**Human blood plasma lipids 4 h after a control-fat meal versus fasting**

Plasma was collected from healthy adults before and 4 h after a test meal made with a blend of corn, safflower, sunflower and olive oils, which served as the control arm of a crossover study on gamma-linolenic acid. Lipids were profiled by reversed-phase LC with positive-mode electrospray mass spectrometry and quantified against internal standards. Triacylglycerols from a meal circulate in chylomicrons for several hours before they are cleared.

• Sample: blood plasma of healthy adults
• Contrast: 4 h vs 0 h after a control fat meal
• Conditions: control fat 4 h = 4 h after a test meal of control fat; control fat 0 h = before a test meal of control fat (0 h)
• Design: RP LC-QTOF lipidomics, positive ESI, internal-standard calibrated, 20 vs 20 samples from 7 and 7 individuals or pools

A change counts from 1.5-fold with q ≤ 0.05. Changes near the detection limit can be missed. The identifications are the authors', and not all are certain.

Of 198 compounds tested, 18 were higher and none lower in “control fat 4 h” than in “control fat 0 h”.

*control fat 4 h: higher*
TG 44:2: 17x; TG 48:4: 13x; TG 42:1: 13x; TG 46:2: 13x; TG 44:1: 9.7x; TG 40:0: 9.2x; TG 46:1: 8.2x; TG 42:0: 7.6x; TG 48:3: 7.6x; TG 44:0: 6.8x; TG 56:1: 6.4x; TG 46:3: 6.3x; TG 48:5: 5.7x; TG 58:2: 5.1x; TG 58:3: 3.9x; TG 56:2: 3.7x; TG 54:5: 2.5x; TG 54:4: 2x.

The rises are all in triacylglycerols, led by short, mostly saturated species such as TG 44:2, 42:1 and 40:0, while oil-type TG 54:4 and 54:5 roughly double or more. Fold changes are generally smaller than at 2 h, in line with clearance of meal-derived fat. The rise is shared with the GLA-rich meal and so reflects eating in general. The 20 samples per group are repeat test days from 7 individuals.